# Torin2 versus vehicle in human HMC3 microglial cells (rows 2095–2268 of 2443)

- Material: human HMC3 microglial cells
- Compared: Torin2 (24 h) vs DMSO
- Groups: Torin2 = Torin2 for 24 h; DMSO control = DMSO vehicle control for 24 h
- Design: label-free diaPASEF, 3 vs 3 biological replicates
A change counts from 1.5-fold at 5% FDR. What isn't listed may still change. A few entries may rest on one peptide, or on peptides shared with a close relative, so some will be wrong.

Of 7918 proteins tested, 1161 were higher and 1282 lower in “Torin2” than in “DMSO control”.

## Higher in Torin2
- Small ribosomal subunit protein bS1m (MRPS28) [Q9Y2Q9]	1.5-fold, 3/3 agree, q=0.002
- Probable proline--tRNA ligase, mitochondrial (PARS2) [Q7L3T8]	1.5-fold, 3/3 agree, q=0.002
- Bombesin receptor-activated protein C6orf89 (C6orf89) [Q6UWU4]	1.5-fold, 3/3 agree, q=0.003
- Man(5)GlcNAc(2)-PP-dolichol translocation protein RFT1 (RFT1) [Q96AA3]	1.5-fold, 3/3 agree, q=0.0004
- 60 kDa heat shock protein, mitochondrial (HSPD1) [P10809]	1.5-fold, 3/3 agree, q=2e-05
- Guanine nucleotide-binding protein subunit beta-4 (GNB4) [Q9HAV0]	1.5-fold, 3/3 agree, q=0.002
- NADH dehydrogenase [ubiquinone] 1 alpha subcomplex subunit 12 (NDUFA12) [Q9UI09]	1.5-fold, 3/3 agree, q=3e-05
- Charged multivesicular body protein 7 (CHMP7) [Q8WUX9]	1.5-fold, 3/3 agree, q=0.002
- Inactive C-alpha-formylglycine-generating enzyme 2 (SUMF2) [Q8NBJ7]	1.5-fold, 3/3 agree, q=0.0001
- Mitochondrial adenyl nucleotide antiporter SLC25A24 (SLC25A24) [Q6NUK1]	1.5-fold, 3/3 agree, q=7e-05
- CTD small phosphatase-like protein 2 (CTDSPL2) [Q05D32]	1.5-fold, 3/3 agree, q=0.007
- Small nuclear ribonucleoprotein F (SNRPF) [P62306]	1.5-fold, 3/3 agree, q=9e-05
- 2-oxoglutarate dehydrogenase complex component E1 (OGDH) [Q02218]	1.5-fold, 3/3 agree, q=5e-05
- Upstream stimulatory factor 1 (USF1) [P22415]	1.5-fold, 3/3 agree, q=0.001
- Transmembrane protein 205 (TMEM205) [Q6UW68]	1.5-fold, 3/3 agree, q=0.0003
- Secretory carrier-associated membrane protein 2 (SCAMP2) [O15127]	1.5-fold, 3/3 agree, q=8e-05
- Propionyl-CoA carboxylase beta chain, mitochondrial (PCCB) [P05166]	1.5-fold, 3/3 agree, q=0.0009
- Alpha-globin transcription factor CP2 (TFCP2) [Q12800]	1.5-fold, 3/3 agree, q=8e-05
- Deoxyribonuclease TATDN1 (TATDN1) [Q6P1N9]	1.5-fold, 3/3 agree, q=0.001
- Branched-chain-amino-acid aminotransferase, mitochondrial (BCAT2) [O15382]	1.5-fold, 3/3 agree, q=0.0002
- ER membrane protein complex subunit 2 (EMC2) [Q15006]	1.5-fold, 3/3 agree, q=5e-05
- NADH dehydrogenase [ubiquinone] 1 alpha subcomplex assembly factor 3 (NDUFAF3) [Q9BU61]	1.5-fold, 3/3 agree, q=0.0002
- Small ribosomal subunit protein uS7m (MRPS7) [Q9Y2R9]	1.5-fold, 3/3 agree, q=9e-05
- Pyruvate carboxylase, mitochondrial (PC) [P11498]	1.5-fold, 3/3 agree, q=3e-05
- Transcription factor AP-4 (TFAP4) [Q01664]	1.5-fold, 3/3 agree, q=0.003
- Elongation factor G, mitochondrial (GFM1) [Q96RP9]	1.5-fold, 3/3 agree, q=5e-05
- Matrix metalloproteinase-14 (MMP14) [P50281]	1.5-fold, 3/3 agree, q=0.0002
- Protein mago nashi homolog (MAGOH/MAGOHB) [P61326]	1.5-fold, 3/3 agree, q=0.0002
- Mitochondrial proton/calcium exchanger protein (LETM1) [O95202]	1.5-fold, 3/3 agree, q=3e-05
- ATP-dependent RNA helicase DDX39A (DDX39A/DDX39B) [O00148]	1.5-fold, 3/3 agree, q=6e-05
- Starch-binding domain-containing protein 1 (STBD1) [O95210]	1.5-fold, 3/3 agree, q=0.002
- GPI ethanolamine phosphate transferase 3, catalytic subunit (PIGO) [Q8TEQ8]	1.5-fold, 3/3 agree, q=0.0005
- tRNA (uracil-5-)-methyltransferase homolog B (TRMT2B) [Q96GJ1]	1.5-fold, 3/3 agree, q=0.03
- Large ribosomal subunit protein mL55 (MRPL55) [Q7Z7F7]	1.5-fold, 3/3 agree, q=9e-05
- 3-ketoacyl-CoA thiolase, peroxisomal (ACAA1) [P09110]	1.5-fold, 3/3 agree, q=3e-05
- Large ribosomal subunit protein uL3m (MRPL3) [P09001]	1.5-fold, 3/3 agree, q=0.0002
- Zinc finger protein 22 (ZNF22) [P17026]	1.5-fold, 3/3 agree, q=0.005
- Thioredoxin-related transmembrane protein 4 (TMX4) [Q9H1E5]	1.5-fold, 3/3 agree, q=0.0005
- Phosphatidylserine decarboxylase proenzyme, mitochondrial (PISD) [Q9UG56]	1.5-fold, 3/3 agree, q=0.0001
- Small ribosomal subunit protein uS14m (MRPS14) [O60783]	1.5-fold, 3/3 agree, q=0.002
- BSD domain-containing protein 1 (BSDC1) [Q9NW68]	1.5-fold, 3/3 agree, q=0.0006
- Signal peptide peptidase-like 2A (SPPL2A) [Q8TCT8]	1.5-fold, 3/3 agree, q=0.0002
- Signal peptidase complex subunit 2 (SPCS2) [Q15005]	1.5-fold, 3/3 agree, q=8e-05
- Ras-related protein Rab-7L1 (RAB29) [O14966]	1.5-fold, 3/3 agree, q=0.0002
- Protein SCO1 homolog, mitochondrial (SCO1) [O75880]	1.5-fold, 3/3 agree, q=4e-05
- 2-iminobutanoate/2-iminopropanoate deaminase (RIDA) [P52758]	1.5-fold, 3/3 agree, q=0.0002
- Poliovirus receptor (PVR) [P15151]	1.5-fold, 3/3 agree, q=6e-05
- Protein GPR107 (GPR107) [Q5VW38]	1.5-fold, 3/3 agree, q=0.0002
- Thyroid hormone receptor-associated protein 3 (THRAP3) [Q9Y2W1]	1.5-fold, 3/3 agree, q=3e-05
- Large ribosomal subunit protein mL65 (MRPS30) [Q9NP92]	1.5-fold, 3/3 agree, q=0.0004
- CAAX prenyl protease 1 homolog (ZMPSTE24) [O75844]	1.5-fold, 3/3 agree, q=0.0002
- ADP/ATP translocase 1 (SLC25A4) [P12235]	1.5-fold, 3/3 agree, q=0.0002
- Solute carrier family 12 member 6 (SLC12A6/SLC12A4) [Q9UHW9]	1.5-fold, 3/3 agree, q=0.0004
- Heterogeneous nuclear ribonucleoprotein D-like (HNRNPDL) [O14979]	1.5-fold, 3/3 agree, q=4e-05
- Interleukin-6 receptor subunit beta (IL6ST) [P40189]	1.5-fold, 3/3 agree, q=0.0005
- Delta(3,5)-Delta(2,4)-dienoyl-CoA isomerase, mitochondrial (ECH1) [Q13011]	1.5-fold, 3/3 agree, q=0.0001
- G patch domain and ankyrin repeat-containing protein 1 (GPANK1) [O95872]	1.5-fold, 3/3 agree, q=0.03
- Large ribosomal subunit protein bL21m (MRPL21) [Q7Z2W9]	1.5-fold, 3/3 agree, q=0.003
- Protein O-linked-mannose beta-1,2-N-acetylglucosaminyltransferase 1 (POMGNT1) [Q8WZA1]	1.5-fold, 3/3 agree, q=0.002
- NADH-ubiquinone oxidoreductase chain 2 (MT-ND2) [P03891]	1.5-fold, 3/3 agree, q=0.001
- NADH dehydrogenase [ubiquinone] 1 alpha subcomplex subunit 10, mitochondrial (NDUFA10) [O95299]	1.5-fold, 3/3 agree, q=6e-05
- Calcium load-activated calcium channel (TMCO1) [Q9UM00]	1.5-fold, 3/3 agree, q=5e-05
- Inner centromere protein (INCENP) [Q9NQS7]	1.5-fold, 3/3 agree, q=4e-05
- Tetratricopeptide repeat protein 7B (TTC7B) [Q86TV6]	1.5-fold, 3/3 agree, q=0.01
- Reticulon-4 (RTN4) [Q9NQC3]	1.5-fold, 3/3 agree, q=2e-05
- Translocon-associated protein subunit alpha (SSR1) [P43307]	1.5-fold, 3/3 agree, q=0.002
- Active regulator of SIRT1 (RPS19BP1) [Q86WX3]	1.5-fold, 3/3 agree, q=0.002
- Neurabin-2 (PPP1R9B/PPP1R9A) [Q96SB3]	1.5-fold, 3/3 agree, q=8e-05
- Rhomboid-related protein 4 (RHBDD1) [Q8TEB9]	1.5-fold, 3/3 agree, q=0.01
- 3-hydroxyisobutyrate dehydrogenase, mitochondrial (HIBADH) [P31937]	1.5-fold, 3/3 agree, q=7e-05
- Cytochrome b-c1 complex subunit 9 (UQCR10) [Q9UDW1]	1.5-fold, 3/3 agree, q=0.02
- Sterol regulatory element-binding protein 2 (SREBF2) [Q12772]	1.5-fold, 3/3 agree, q=0.04
- Ethanolamine kinase 1 (ETNK1) [Q9HBU6]	1.5-fold, 3/3 agree, q=0.05
- Mitochondrial chaperone BCS1 (BCS1L) [Q9Y276]	1.5-fold, 3/3 agree, q=0.0002
- Tumor protein p53-inducible protein 11 (TP53I11) [O14683]	1.5-fold, 3/3 agree, q=0.0002
- ATP synthase F(0) complex subunit k, mitochondrial (ATP5MK) [Q96IX5]	1.5-fold, 3/3 agree, q=5e-05
- Ras-related protein Rab-18 (RAB18) [Q9NP72]	1.5-fold, 3/3 agree, q=0.0002
- NADH dehydrogenase [ubiquinone] 1 subunit C2 (NDUFC2) [O95298]	1.5-fold, 3/3 agree, q=0.001
- A-kinase anchor protein 1, mitochondrial (AKAP1) [Q92667]	1.5-fold, 3/3 agree, q=9e-05
- Large ribosomal subunit protein mL64 (GADD45GIP1) [Q8TAE8]	1.5-fold, 3/3 agree, q=3e-05
- Cytochrome b-c1 complex subunit 2, mitochondrial (UQCRC2) [P22695]	1.5-fold, 3/3 agree, q=3e-05
- Thioredoxin domain-containing protein 12 (TXNDC12) [O95881]	1.5-fold, 3/3 agree, q=0.0002
- Squalene monooxygenase (SQLE) [Q14534]	1.5-fold, 3/3 agree, q=0.0006
- Centromere protein C (CENPC) [Q03188]	1.5-fold, 3/3 agree, q=0.0002
- Stromal cell-derived factor 2-like protein 1 (SDF2L1) [Q9HCN8]	1.5-fold, 3/3 agree, q=5e-05
- Ras-related protein Rab-4B (RAB4B) [P61018]	1.5-fold, 3/3 agree, q=0.001
- RUN and FYVE domain-containing protein 1 (RUFY1) [Q96T51]	1.5-fold, 3/3 agree, q=0.0001

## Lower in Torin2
- Folate receptor alpha (FOLR1) [P15328]	1.6-fold, 3/3 agree, q=0.03
- DNA-directed RNA polymerase I subunit RPA12 (POLR1H) [Q9P1U0]	1.6-fold, 3/3 agree, q=0.001
- Eukaryotic translation initiation factor 4E (EIF4E) [P06730]	1.6-fold, 3/3 agree, q=0.0002
- Mitotic-spindle organizing protein 2B (MZT2B) [Q6NZ67]	1.6-fold, 3/3 agree, q=0.005
- E3 ubiquitin-protein ligase CBL (CBL) [P22681]	1.6-fold, 3/3 agree, q=0.006
- Ribosome biogenesis protein SLX9 homolog (SLX9) [Q9NSI2]	1.6-fold, 3/3 agree, q=0.003
- FLYWCH-type zinc finger-containing protein 1 (FLYWCH1/FLYWCH2) [Q4VC44]	1.6-fold, 3/3 agree, q=0.0003
- Small ribosomal subunit protein uS9 (RPS16) [P62249]	1.6-fold, 3/3 agree, q=0.0001
- DNA-directed RNA polymerase I subunit RPA1 (POLR1A) [O95602]	1.6-fold, 3/3 agree, q=0.0004
- Proteasome subunit alpha type-2 (PSMA2) [P25787]	1.6-fold, 3/3 agree, q=0.0002
- Actin, cytoplasmic 1 (ACTB/ACTG1/ACTBL2) [P60709]	1.6-fold, 3/3 agree, q=0.03
- Alpha-enolase (ENO1) [P06733]	1.6-fold, 3/3 agree, q=6e-05
- Src substrate cortactin (CTTN) [Q14247]	1.6-fold, 3/3 agree, q=6e-05
- NOP protein chaperone 1 (NOPCHAP1) [Q8N5I9]	1.6-fold, 3/3 agree, q=0.03
- Small ribosomal subunit protein uS5 (RPS2) [P15880]	1.6-fold, 3/3 agree, q=6e-05
- Adenylosuccinate synthetase isozyme 2 (ADSS2) [P30520]	1.6-fold, 3/3 agree, q=0.001
- Mediator of RNA polymerase II transcription subunit 22 (MED22) [Q15528]	1.6-fold, 3/3 agree, q=0.0006
- Focal adhesion kinase 1 (PTK2) [Q05397]	1.6-fold, 3/3 agree, q=6e-05
- Interleukin-13 receptor subunit alpha-1 (IL13RA1) [P78552]	1.6-fold, 3/3 agree, q=0.01
- Cathepsin B (CTSB) [P07858]	1.6-fold, 3/3 agree, q=6e-05
- Four and a half LIM domains protein 1 (FHL1) [Q13642]	1.6-fold, 3/3 agree, q=0.002
- CD320 antigen (CD320) [Q9NPF0]	1.6-fold, 3/3 agree, q=0.0003
- Zinc finger protein 827 (ZNF827) [Q17R98]	1.6-fold, 3/3 agree, q=0.04
- Calpain small subunit 1 (CAPNS1) [P04632]	1.6-fold, 3/3 agree, q=0.0007
- Aminopeptidase B (RNPEP) [Q9H4A4]	1.6-fold, 3/3 agree, q=0.0002
- Cytosolic Fe-S cluster assembly factor NUBP1 (NUBP1) [P53384]	1.6-fold, 3/3 agree, q=0.005
- Protein phosphatase methylesterase 1 (PPME1) [Q9Y570]	1.6-fold, 3/3 agree, q=8e-05
- Tetratricopeptide repeat protein 4 (TTC4) [O95801]	1.6-fold, 3/3 agree, q=0.006
- Spastin (SPAST) [Q9UBP0]	1.6-fold, 3/3 agree, q=0.03
- Dipeptidyl peptidase 3 (DPP3) [Q9NY33]	1.6-fold, 3/3 agree, q=0.0003
- Ribonuclease T2 (RNASET2) [O00584]	1.6-fold, 3/3 agree, q=0.006
- 26S proteasome non-ATPase regulatory subunit 3 (PSMD3) [O43242]	1.6-fold, 3/3 agree, q=0.0003
- KICSTOR complex protein ITFG2 (ITFG2) [Q969R8]	1.6-fold, 3/3 agree, q=0.02
- Uncharacterized protein C1orf122 (C1orf122) [Q6ZSJ8]	1.6-fold, 3/3 agree, q=0.0003
- Inorganic pyrophosphatase (PPA1) [Q15181]	1.6-fold, 3/3 agree, q=4e-05
- MOB kinase activator 1B (MOB1B/MOB1A) [Q7L9L4]	1.6-fold, 3/3 agree, q=0.0002
- Probable ribosome biogenesis protein RLP24 (RSL24D1) [Q9UHA3]	1.6-fold, 3/3 agree, q=0.0002
- Ubiquitin carboxyl-terminal hydrolase 22 (USP22) [Q9UPT9]	1.6-fold, 3/3 agree, q=0.04
- 26S proteasome non-ATPase regulatory subunit 9 (PSMD9) [O00233]	1.6-fold, 3/3 agree, q=7e-05
- U7 snRNA-associated Sm-like protein LSm10 (LSM10) [Q969L4]	1.6-fold, 3/3 agree, q=0.03
- Magnesium-dependent phosphatase 1 (MDP1) [Q86V88]	1.6-fold, 3/3 agree, q=0.006
- F-BAR domain only protein 2 (FCHO2) [Q0JRZ9]	1.6-fold, 3/3 agree, q=0.003
- Ribose-phosphate pyrophosphokinase 1 (PRPS1) [P60891]	1.6-fold, 3/3 agree, q=5e-05
- Sodium/hydrogen exchanger 1 (SLC9A1) [P19634]	1.6-fold, 3/3 agree, q=0.01
- Casein kinase II subunit alpha' (CSNK2A2) [P19784]	1.6-fold, 3/3 agree, q=0.002
- Ribonucleoside-diphosphate reductase large subunit (RRM1) [P23921]	1.6-fold, 3/3 agree, q=9e-05
- Zinc finger CCCH domain-containing protein 4 (ZC3H4) [Q9UPT8]	1.6-fold, 3/3 agree, q=0.0006
- Copper transport protein ATOX1 (ATOX1) [O00244]	1.6-fold, 3/3 agree, q=9e-05
- Phosphoribosylformylglycinamidine synthase (PFAS) [O15067]	1.6-fold, 3/3 agree, q=8e-05
- BAR/IMD domain-containing adapter protein 2 (BAIAP2) [Q9UQB8]	1.6-fold, 3/3 agree, q=5e-05
- WD repeat and HMG-box DNA-binding protein 1 (WDHD1) [O75717]	1.6-fold, 3/3 agree, q=0.0003
- Spindle and kinetochore-associated protein 3 (SKA3) [Q8IX90]	1.6-fold, 3/3 agree, q=0.02
- PDZ and LIM domain protein 4 (PDLIM4) [P50479]	1.6-fold, 3/3 agree, q=0.0003
- Protein ecdysoneless homolog (ECD) [O95905]	1.6-fold, 3/3 agree, q=0.02
- Ribonuclease P protein subunit p29 (POP4) [O95707]	1.6-fold, 3/3 agree, q=0.004
- Cadherin-13 (CDH13) [P55290]	1.6-fold, 3/3 agree, q=0.03
- Exocyst complex component 6B (EXOC6B) [Q9Y2D4]	1.6-fold, 3/3 agree, q=0.005
- PRELI domain-containing protein 1, mitochondrial (PRELID1) [Q9Y255]	1.6-fold, 3/3 agree, q=0.02
- Porphobilinogen deaminase (HMBS) [P08397]	1.6-fold, 3/3 agree, q=0.01
- SH3 domain-binding glutamic acid-rich-like protein 3 (SH3BGRL3) [Q9H299]	1.6-fold, 3/3 agree, q=0.0003
- Partitioning defective 3 homolog (PARD3) [Q8TEW0]	1.6-fold, 3/3 agree, q=0.002
- POTE ankyrin domain family member J (POTEJ) [P0CG39]	1.6-fold, 3/3 agree, q=0.05
- Ribosome quality control complex subunit TCF25 (TCF25) [Q9BQ70]	1.6-fold, 3/3 agree, q=0.0006
- Ras GTPase-activating protein-binding protein 1 (G3BP1) [Q13283]	1.6-fold, 3/3 agree, q=2e-05
- F-box only protein 11 (FBXO11) [Q86XK2]	1.6-fold, 3/3 agree, q=0.02
- COP9 signalosome complex subunit 1 (GPS1) [Q13098]	1.6-fold, 3/3 agree, q=0.001
- Clustered mitochondria protein homolog (CLUH) [O75153]	1.6-fold, 3/3 agree, q=0.001
- Glioma pathogenesis-related protein 1 (GLIPR1) [P48060]	1.6-fold, 3/3 agree, q=0.001
- Vacuolar protein sorting-associated protein 37B (VPS37B) [Q9H9H4]	1.6-fold, 3/3 agree, q=0.007
- Gamma-interferon-inducible lysosomal thiol reductase (IFI30) [P13284]	1.6-fold, 3/3 agree, q=0.04
- Phenylalanine--tRNA ligase alpha subunit (FARSA) [Q9Y285]	1.6-fold, 3/3 agree, q=0.0003
- DNA damage-binding protein 2 (DDB2) [Q92466]	1.6-fold, 3/3 agree, q=0.002
- Epididymis-specific alpha-mannosidase (MAN2B2) [Q9Y2E5]	1.6-fold, 3/3 agree, q=0.008
- Ribosomal protein eL42-like (RPL36AL) [Q969Q0]	1.6-fold, 3/3 agree, q=0.05
- Cyclin-dependent kinases regulatory subunit 1 (CKS1B) [P61024]	1.6-fold, 3/3 agree, q=0.0001
- Sorting nexin-7 (SNX7) [Q9UNH6]	1.6-fold, 3/3 agree, q=0.04
- RNA-binding protein 34 (RBM34) [P42696]	1.6-fold, 3/3 agree, q=0.0002
- Intraflagellar transport protein 27 homolog (IFT27) [Q9BW83]	1.6-fold, 3/3 agree, q=0.02
- DNA mismatch repair protein Msh3 (MSH3) [P20585]	1.6-fold, 3/3 agree, q=0.001
- Serine-threonine kinase receptor-associated protein (STRAP) [Q9Y3F4]	1.6-fold, 3/3 agree, q=0.0001
- Cytospin-A (SPECC1L) [Q69YQ0]	1.6-fold, 3/3 agree, q=0.0008
- Signal transducer and activator of transcription 3 (STAT3) [P40763]	1.6-fold, 3/3 agree, q=6e-05
- Thimet oligopeptidase (THOP1) [P52888]	1.6-fold, 3/3 agree, q=0.0002
- Ubiquitin carboxyl-terminal hydrolase 32 (USP32) [Q8NFA0]	1.6-fold, 3/3 agree, q=0.02
- Zinc finger and BTB domain-containing protein 4 (ZBTB4) [Q9P1Z0]	1.6-fold, 3/3 agree, q=0.02
- DDB1- and CUL4-associated factor 1 (DCAF1) [Q9Y4B6]	1.6-fold, 3/3 agree, q=0.01
- Peptidyl-prolyl cis-trans isomerase A (PPIA) [P62937]	1.6-fold, 3/3 agree, q=0.0007